**UTP14A (UTP14A small subunit processome component) in Chlorocebus sabaeus**

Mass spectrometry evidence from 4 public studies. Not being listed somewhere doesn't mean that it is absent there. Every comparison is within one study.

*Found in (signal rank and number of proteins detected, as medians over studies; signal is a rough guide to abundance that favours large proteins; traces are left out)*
  Vero E6 cells: #940 of 5100 (2 studies, 900 to 990)
  Vero E6 cells (Chlorocebus sabaeus with Severe acute respiratory syndrome coronavirus 2): #1000 of 4400 (3 studies, 740 to 1600)
  COS-7 cells: #2800 of 7900 (1 study)